## PC 29:0

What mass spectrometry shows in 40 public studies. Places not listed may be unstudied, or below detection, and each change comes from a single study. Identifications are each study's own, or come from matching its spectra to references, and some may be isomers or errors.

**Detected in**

• blood plasma (Homo sapiens): 7 studies
• sciatic nerve (Mus musculus): 3 studies
• cerebral cortex (Mus musculus): 3 studies
• Huh-7 Lok cells (Homo sapiens): 2 studies
• ear skin (Mus musculus): 2 studies
• skeletal muscle (Mus musculus): 2 studies
• kidney (Mus musculus): 2 studies
• basal ganglia (Mus musculus): 2 studies
• cerebellum (Mus musculus): 2 studies
• hippocampus (Mus musculus): 2 studies
• hypothalamus (Mus musculus): 2 studies
• medulla (Mus musculus): 2 studies
• midbrain (Mus musculus): 2 studies
• olfactory bulb (Mus musculus): 2 studies
• pons (Mus musculus): 2 studies
• thalamus (Mus musculus): 2 studies
• lung airways (Mus musculus): 2 studies
• lung (Mus musculus): 2 studies
• blood plasma (Canis lupus familiaris): 1 study
• skeletal muscle (Danio rerio): 1 study
• HEK293 cells (Homo sapiens): 1 study
• Huh7 cells (Homo sapiens): 1 study
• blood serum (Homo sapiens): 1 study
• 22Rv1 cells (Homo sapiens): 1 study
• A375 cells (Homo sapiens): 1 study
• HCT116 spheroids (Homo sapiens): 1 study
• HT-29 spheroids (Homo sapiens): 1 study
• MIA PaCa-2 cells (Homo sapiens): 1 study
• frontal cortex (Homo sapiens): 1 study
• white adipose tissue (Homo sapiens): 1 study
• C2C12 cells (Mus musculus): 1 study
• brain (Mus musculus): 1 study
• brown adipose tissue (Mus musculus): 1 study
• retina (Mus musculus): 1 study
• blood plasma (Mus musculus): 1 study
• dorsal root ganglion (Mus musculus): 1 study
• cecum (Mus musculus): 1 study
• cecum (Mus musculus with Bacteroides thetaiotaomicron): 1 study
• lung (Mus musculus with Mycobacterium tuberculosis): 1 study
• mPDAC1 cells (Mus musculus): 1 study
• pancreatic cancer cells (Mus musculus): 1 study
• feces (Mus musculus): 1 study
• blood plasma (Rattus norvegicus): 1 study
• supraspinatus muscle (Rattus norvegicus): 1 study
• distal colon (Rattus norvegicus): 1 study
• colon (Rattus norvegicus): 1 study
• intestinal neoplasm (Rattus norvegicus): 1 study
• blood serum (Rattus norvegicus): 1 study

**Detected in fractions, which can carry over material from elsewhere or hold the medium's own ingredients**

• frontal cortex, extracellular vesicles (Homo sapiens): 1 study

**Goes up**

• blood plasma from adult women | saturated fat diet (4 weeks) vs baseline | 3.6x (n=7)
• plasma of female mice with experimental autoimmune encephalomyelitis | lauric acid-rich diet vs normal chow, both with vehicle | 16x (n=9)
• ear skin of mice at 10 weeks of age | Spade vs wild type at 10 weeks | 2.4x (n=3)
• left ventricle heart tissue of mice | infarct region 24 h after ischemia/reperfusion vs sham control | 1.9x (n=6)
• left ventricle heart tissue of mice | infarct region 3 days after ischemia/reperfusion vs sham control | 3.2x (n=6)
• left ventricle heart tissue of mice | infarct region 7 days after ischemia/reperfusion vs sham control | 1.9x (n=6)
• left ventricle heart tissue of mice | border region 3 days after ischemia/reperfusion vs sham control | 3.2x (n=6)
• microdissected lung airways of adult male BALB/c mice | house dust mite sensitization vs saline, filtered air | 1.6x (n=8)
• KrasG12D; Trp53-null mouse pancreatic ductal adenocarcinoma cells (mPDAC1) cultured in RPMI-1640 | lipid-depleted vs lipid-replete serum, in RPMI | 1.9x (n=3)
• KrasG12D; Trp53-null mouse pancreatic ductal adenocarcinoma cells (mPDAC1) cultured in TIFM | lipid-depleted vs lipid-replete serum, in TIFM | 3.6x (n=3)
• KrasG12D; Trp53-null mouse pancreatic ductal adenocarcinoma cells (mPDAC1) cultured in TIFM supplemented with 1.149 mM arginine | lipid-depleted vs lipid-replete serum, in TIFM + arginine | 4.2x (n=3)

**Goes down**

• plasma of obese postmenopausal breast cancer survivors on the Ornish diet weight-loss program | 1 month vs baseline on the Ornish diet | 2.3x (n=10)
• plasma of obese postmenopausal breast cancer survivors on the Ornish diet weight-loss program | 6 months vs baseline on the Ornish diet | 1.9x (n=10)
• plasma of obese postmenopausal breast cancer survivors on the South Beach diet weight-loss program | 1 month vs baseline on the South Beach diet | 1.7x (n=10)

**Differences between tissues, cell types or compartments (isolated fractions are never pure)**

• left ventricle heart tissue of mice | infarct vs remote region 3 days after ischemia/reperfusion | 2.4x higher (n=6)